Chlorocebus sabaeus PPIL3 (Peptidyl-prolyl cis-trans isomerase)

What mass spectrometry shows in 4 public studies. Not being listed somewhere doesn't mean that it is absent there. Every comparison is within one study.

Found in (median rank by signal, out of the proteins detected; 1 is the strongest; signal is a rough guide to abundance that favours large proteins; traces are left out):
- COS-7 cells	no. 2300 of 7900 (1 study)
- Vero E6 cells (Chlorocebus sabaeus with Severe acute respiratory syndrome coronavirus 2)	no. 1800 of 4400 (3 studies, 1300 to 2700)
- Vero E6 cells	no. 2800 of 6100 (1 study)